Organic acids, sugars and fatty acids in cerebrospinal fluid of euploid humans (negative-ion LC-MS)

Cerebrospinal fluid from people without trisomy 21, collected as controls for a Down syndrome metabolism study, was extracted with cold methanol, acetonitrile and water. It was then analysed by reversed-phase liquid chromatography with high-resolution mass spectrometry in negative ion mode. This mode favours carboxylic acids, sugars and free fatty acids. Values are relative intensities.

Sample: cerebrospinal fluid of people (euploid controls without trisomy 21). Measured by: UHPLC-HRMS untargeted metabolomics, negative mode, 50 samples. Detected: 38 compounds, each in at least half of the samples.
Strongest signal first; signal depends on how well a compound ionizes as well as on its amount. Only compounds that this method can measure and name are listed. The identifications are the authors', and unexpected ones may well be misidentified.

* Lactic acid
* Glucose
* Citric acid
* Decanoic acid
* Octanoic acid
* Pyruvic acid
* Myristic acid
* Mannitol
* Dehydroascorbic acid
* Lauric acid
* FA 18:1
* Arabitol
* Rhamnose
* Ribose
* Uric acid
* Succinic acid
* 2-Oxoglutaric acid
* Undecanoic acid
* FA 16:1
* N-Acetylneuraminic acid
* Linoleic acid
* Inosine
* Heptanoic acid
* Hexanoic acid
* Fumaric acid
* Glycerol 3-phosphate
* 5-Hydroxyisouric acid
* Vanillic acid
* Docosahexaenoic acid
* Phosphoglyceric acid
* Adenosine
* Malic acid
* Arachidonic acid
* Homocarnosine
* FA 14:1
* 13-HODE
* Hexose phosphate
* alpha-Linolenic acid

Lactate, glucose and citrate rank high, in line with the glucose-based energy supply of the brain and the fluid around it. Saturated free fatty acids such as myristic acid are common background signals in LC-MS, so their high ranks may partly reflect the instrument and solvents rather than the fluid itself.